# tagH – Teichoic acids export ATP-binding protein TagH, Bacillus subtilis

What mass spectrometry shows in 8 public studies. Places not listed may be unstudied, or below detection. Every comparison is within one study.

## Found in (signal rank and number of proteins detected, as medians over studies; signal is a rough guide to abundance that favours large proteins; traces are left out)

  cultured cells: no. 770 of 1700 (6 studies, 470 to 1000)
  spores: no. 800 of 1800 (1 study)
  pellicle biofilm: no. 1100 of 2500 (1 study)

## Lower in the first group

  Bacillus subtilis PY79 wild-type cells | 3% ethanol (60 min) vs untreated | 1.8× (n=3)
  Bacillus subtilis PY79 cells with clean deletion of rsbRA-rsbS and all other stressosome components | 3% ethanol (60 min) vs untreated, in stressosome deletion strain | 1.9× (n=3)
  Bacillus subtilis PY79 cells with stop codons in rsbRA and rsbS and deletion of other stressosome components | 3% ethanol (60 min) vs untreated, in rsbRA/rsbS stop-codon strain | 2× (n=3)
  pellicle biofilm of Bacillus subtilis NCIB 3610 | 20 h vs 8 h of biofilm growth | 2.1× (n=3)
  pellicle biofilm of Bacillus subtilis NCIB 3610 | 32 h vs 8 h of biofilm growth | 2.1× (n=3)